Title: Metabolites identified in kidney of wild-type C57BL/6N mice

Kidneys were dissected from adult wild-type littermates in a study of mice lacking BAAT, the liver enzyme that conjugates bile acids to glycine or taurine. Metabolites were identified by matching positive-mode LC-MS/MS fragment spectra against spectral libraries.

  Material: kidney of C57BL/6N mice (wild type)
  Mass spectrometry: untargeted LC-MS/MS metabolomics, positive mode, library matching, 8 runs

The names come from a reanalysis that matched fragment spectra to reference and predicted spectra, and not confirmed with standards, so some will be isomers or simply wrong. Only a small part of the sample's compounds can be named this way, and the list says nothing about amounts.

  N6-Succinyladenosine | found in 8 of 8 runs
  Pantothenic acid | found in 8 of 8 runs
  Riboflavin | found in 8 of 8 runs
  Tryptophan | found in 8 of 8 runs
  FMN | found in 6 of 8 runs
  Cholic acid | found in 5 of 8 runs
  Lumichrome | found in 4 of 8 runs
  Spermidine | found in 4 of 8 runs
  5-Methyltetrahydrofolic acid | found in 2 of 8 runs
  Glu-Tyr | found in 2 of 8 runs

Riboflavin, its coenzyme form FMN and its breakdown product lumichrome were matched, as was 5-methyltetrahydrofolate, the circulating form of folate that the kidney reclaims from filtrate. Cholic acid was also detected in some kidneys.